Title: F11F8_15 FAD/NAD(P)-binding oxidoreductase family protein, Arabidopsis thaliana

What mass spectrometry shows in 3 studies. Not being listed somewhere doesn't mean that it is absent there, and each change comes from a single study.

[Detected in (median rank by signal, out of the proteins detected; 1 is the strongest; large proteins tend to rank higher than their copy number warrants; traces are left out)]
seed: #4800 of 7800 (1 study)
whole plant: #6800 of 10000 (1 study)

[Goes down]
var1-1 mutant vs wild type, under cold stress at 12 °C [whole Arabidopsis thaliana plants]: 2.4× (n=3)